At1g60000 AT1G60000 protein in Arabidopsis thaliana [AT1G60000]

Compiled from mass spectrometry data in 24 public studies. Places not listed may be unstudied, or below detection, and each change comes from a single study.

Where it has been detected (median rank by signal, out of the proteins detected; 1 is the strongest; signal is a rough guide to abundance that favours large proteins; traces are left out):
rosette: #1100 of 2500 (3 studies, 970 to 2400)
leaf: #1300 of 3100 (6 studies, 560 to 2000)
seedling: #1800 of 5000 (9 studies, middle half 1700 to 2100)
whole plant: #2000 of 4900 (3 studies, 1600 to 2400)

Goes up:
leaves of hydroponically grown Arabidopsis thaliana Col-0 wild-type plants | cold (5 °C, 7 days) at low light vs 20 °C at standard light, both with dexamethasone | 3.3-fold
whole seedlings of Arabidopsis thaliana Col-0 grown 3 days in the dark | 24 h white light vs 0 h (etiolated) | 3.3-fold (n=3)
whole seedlings of Arabidopsis thaliana Col-0 grown 3 days in the dark | 48 h white light vs 0 h (etiolated) | 4.4-fold (n=3)
whole seedlings of Arabidopsis thaliana Col-0 grown 3 days in the dark | 72 h white light vs 0 h (etiolated) | 6-fold (n=3)
whole seedlings of Arabidopsis thaliana Col-0 grown 3 days in the dark | 96 h white light vs 0 h (etiolated) | 6.2-fold (n=3)

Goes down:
rosette leaves of hydroponically grown Arabidopsis thaliana Col-0 plants | simultaneous copper and iron deficiency vs control | quantified only in control (n=4)
leaves of 28-day-old Arabidopsis thaliana plants | pNHP1 line vs wild type | 1.6-fold (n=3)
leaves of 28-day-old Arabidopsis thaliana plants | pNHP2 line vs wild type | 1.5-fold (n=3)
whole Arabidopsis thaliana plants | var1-1 mutant vs wild type, under cold stress at 12 °C | quantified only in WT cold (n=3)
Arabidopsis thaliana Col-0 plants | carbon starvation vs control with carbon | 1.7-fold (n=4)
Arabidopsis thaliana Col-0 plants | nitrogen starvation vs control with nitrogen | 15-fold (n=4)
Arabidopsis thaliana plants | carbon starvation vs control with carbon, in atg5 knockout | 2.7-fold (n=4)
Arabidopsis thaliana plants | nitrogen starvation vs control with nitrogen, in atg5 knockout | 12-fold (n=4); this study has 4 more such comparisons

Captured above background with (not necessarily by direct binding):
AtGRP7 RNA-bait pull-downs from nuclear protein extract of Arabidopsis thaliana seedlings vs empty-bead pull-downs from nuclear protein extract of Arabidopsis thaliana seedlings | AtGRP7 RNA bait pull-down vs empty beads | quantified only in AtGRP7 RNA bait (n=4)